# LOC681355, Similar to potassium channel tetramerisation domain-containing 12b, Rattus norvegicus

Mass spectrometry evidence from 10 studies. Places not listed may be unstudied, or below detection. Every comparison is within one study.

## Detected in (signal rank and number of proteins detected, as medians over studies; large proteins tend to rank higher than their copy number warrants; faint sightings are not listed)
- heart [rank 2400 of 5500 (2 studies, 1200 to 3600)]
- hippocampus [rank 2500 of 5200 (4 studies, 1600 to 3200)]
- neurointermediate lobe of pituitary [rank 3700 of 7800 (1 study)]
- medial amygdala [rank 3000 of 4500 (1 study)]

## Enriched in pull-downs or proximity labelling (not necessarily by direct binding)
- anti-AKAP2 immunoprecipitations from primary rat cardiac fibroblasts; AKAP2 immunoprecipitation vs control IgG: quantified only in AKAP2 IP (n=3)

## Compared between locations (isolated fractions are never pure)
- Rattus norvegicus brain; synaptic vesicle fraction vs synaptosome fraction: 2.9× lower (n=3)